== Mus musculus Neuron-specific vesicular protein calcyon (Caly) [Q9DCA7] ==

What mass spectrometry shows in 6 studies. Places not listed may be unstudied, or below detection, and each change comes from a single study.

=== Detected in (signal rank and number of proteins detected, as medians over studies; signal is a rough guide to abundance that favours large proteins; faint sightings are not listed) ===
cerebrospinal fluid  #890 of 2200 (1 study)
hypothalamus  #4400 of 7100 (3 studies, 2900 to 4500)
primary neurons  #5600 of 9200 (1 study)

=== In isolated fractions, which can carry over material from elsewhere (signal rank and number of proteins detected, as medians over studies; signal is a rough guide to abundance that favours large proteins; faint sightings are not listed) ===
cortical neuron neurites, neurites  #1200 of 4500 (1 study)

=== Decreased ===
cerebrospinal fluid of 3-month-old C57BL/6J mice; pexidartinib (PLX3397) microglia depletion vs untreated control: 1.9-fold (n=9)